# Peroxisomal fatty acid beta-oxidation multifunctional protein MFP2 (MFP2), Arabidopsis thaliana [Q9ZPI5]

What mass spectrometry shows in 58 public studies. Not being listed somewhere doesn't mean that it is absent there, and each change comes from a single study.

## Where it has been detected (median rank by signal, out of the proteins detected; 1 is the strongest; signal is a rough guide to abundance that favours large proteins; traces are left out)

cell suspension culture  no. 370 of 4800 (1 study)
dry seed  no. 400 of 2800 (1 study)
root  no. 650 of 5700 (6 studies, 130 to 3200)
seed  no. 340 of 1400 (3 studies, 240 to 340)
leaf epidermis  no. 760 of 3700 (1 study)
mature pollen  no. 790 of 3700 (1 study)
leaf epidermis (Arabidopsis thaliana with Fusarium graminearum)  no. 790 of 3600 (1 study)
seedling  no. 960 of 4200 (18 studies, middle half 290 to 1300)
cultured cells  no. 1100 of 3500 (3 studies, 180 to 1300)
leaf  no. 1200 of 3000 (8 studies, middle half 1000 to 1500)
rosette  no. 1600 of 3800 (3 studies, 1400 to 2100)
shoot  no. 1800 of 4400 (5 studies, 240 to 2400)
whole plant  no. 1800 of 4600 (5 studies, 690 to 5100)
seedling (Arabidopsis thaliana with Actinacidiphila bryophytorum)  no. 1300 of 2400 (1 study)
seedling (Arabidopsis thaliana with Actinacidiphila cocklensis)  no. 1300 of 2400 (1 study)

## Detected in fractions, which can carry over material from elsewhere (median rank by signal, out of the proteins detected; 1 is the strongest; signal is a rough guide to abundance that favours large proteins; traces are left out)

hypocotyl, membranes  no. 140 of 910 (1 study)
cotyledon, soluble fraction  no. 200 of 1800 (1 study)
seed, monosomes  no. 640 of 6300 (1 study)
pollen, mitochondria  no. 250 of 880 (1 study)
hypocotyl, cytosol  no. 670 of 2900 (1 study)
seed, polysomes  no. 980 of 5300 (1 study)
root, plasma membrane  no. 1300 of 4800 (1 study)

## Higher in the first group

seeds of Arabidopsis thaliana Col-0; 26 h vs 6 h after imbibition: 2.9-fold (n=3)
seeds of Arabidopsis thaliana accession Col-0; imbibed (48 h) vs freshly harvested seeds, polysomal fraction: 3.5-fold (n=3)
seeds of Arabidopsis thaliana accession Cvi-0; imbibed (48 h) vs after-ripened seeds, monosomal fraction: 1.9-fold (n=3)
seedlings of Arabidopsis thaliana bes1-D mutant; 150 mM NaCl for 2 days vs untreated, in bes1-D: 2.7-fold (n=3)
rof1 rof2 double mutant Arabidopsis thaliana seedlings vs wild-type Arabidopsis thaliana seedlings; rof1 rof2 double mutant vs wild type, both at 22 °C: 1.5-fold (n=3)
8-day-old dark-grown seedlings of Arabidopsis thaliana; lon1-1 mutant vs wild type Col-0: 1.7-fold (n=3)
whole Arabidopsis thaliana plants; var1-1 mutant vs wild type, under cold stress at 12 °C: 1.7-fold (n=3)
shoots of 14-day-old Arabidopsis thaliana seedlings grown on MS Gelzan plates; proUBQ10::sfGFP-MfnG (OMY-producing) vs wild type: 2.4-fold (n=3)
Arabidopsis thaliana plants; carbon starvation vs control with carbon, in atg5 knockout: 2.4-fold (n=4)
Arabidopsis thaliana plants; carbon starvation vs control with carbon, in atg7 knockout: 1.8-fold (n=4)
Arabidopsis thaliana plants; carbon starvation vs control with carbon, in atg8 nine-gene mutant: 1.8-fold (n=4)

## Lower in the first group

Arabidopsis thaliana suspension cell cultures; phosphate vs phosphate-starved: 1.6-fold (n=4)
Arabidopsis thaliana suspension cell cultures; phosphite vs phosphate-starved: 1.5-fold (n=4)
seeds of Arabidopsis thaliana Col-0; 72 h vs 48 h after imbibition: 1.5-fold (n=3)
whole seedlings of Arabidopsis thaliana Col-0 grown 3 days in the dark; 48 h white light vs 0 h (etiolated): 2.2-fold (n=3)
whole seedlings of Arabidopsis thaliana Col-0 grown 3 days in the dark; 72 h white light vs 0 h (etiolated): 2.1-fold (n=3)
whole seedlings of Arabidopsis thaliana Col-0 grown 3 days in the dark; 96 h white light vs 0 h (etiolated): 2.7-fold (n=3)
Arabidopsis thaliana Col-0 plants; nitrogen starvation vs control with nitrogen: 2.1-fold (n=4)

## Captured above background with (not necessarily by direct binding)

roots of 3-week-old Arabidopsis thaliana seedlings; 5PCP-InsP5 bead pull-down vs control beads: quantified only in InsP7 analog beads (n=2)
streptavidin pull-downs of mitochondria from Arabidopsis thaliana root cell cultures; MTF BirA mitochondrial pull-down vs wild-type control pull-down: 2.2-fold (n=3)
mRACE affinity purifications from Arabidopsis thaliana root cultures; mRACE pull-down of MTF-labelled mitochondria vs wild-type negative control, root cultures: 2.4-fold (n=3)
mRACE affinity purifications from seedlings of Arabidopsis thaliana; mRACE pull-down of MTF-labelled mitochondria vs wild-type negative control, seedlings: 2.3-fold (n=4)
anti-GFP pull-downs from 4-day-old Arabidopsis thaliana seedlings; TPLATE-SWM-GFP pull-down vs Col-0 control: 4.4-fold (n=3)
anti-HA immunoprecipitates from Arabidopsis thaliana seedlings; 3HA-FBW2 pull-down vs Col-0 control: quantified only in FBW2 bait (n=4)
anti-HA immunoprecipitates from Arabidopsis thaliana seedlings; 3HA-FBW2 pull-down in ago1-27 mutant vs Col-0 control: quantified only in FBW2 in ago1-27 (n=4)
shoots of 3-week-old Arabidopsis thaliana seedlings; 5PCP-InsP5 bead pull-down vs control beads: quantified only in InsP7 analog beads (n=2)